Zea mays ZEAMMB73_Zm00001d034241 Malate dehydrogenase [A0A1D6L6A9]

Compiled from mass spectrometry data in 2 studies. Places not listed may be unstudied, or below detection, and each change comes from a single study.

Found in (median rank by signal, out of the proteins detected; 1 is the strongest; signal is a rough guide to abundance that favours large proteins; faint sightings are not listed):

leaf  rank 860 of 1500 (1 study)

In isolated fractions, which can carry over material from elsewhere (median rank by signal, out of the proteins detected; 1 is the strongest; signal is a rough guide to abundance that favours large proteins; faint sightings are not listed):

leaf, depleted of abundant proteins  rank 200 of 2100 (1 study)

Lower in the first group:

RuBisCO-depleted leaf extracts of maize inbred B73 | drought (10 days) vs well-watered, in inbred B73 | 2.6x (n=3)
leaves of popcorn maize seedlings of the osmotic-tolerant inbred line 1824-2 | PEG osmotic stress vs control in tolerant line | 4.5x (n=3)
leaves of popcorn maize seedlings of the osmotic-sensitive inbred line 1877-3 | PEG osmotic stress vs control in sensitive line | 2.3x (n=3)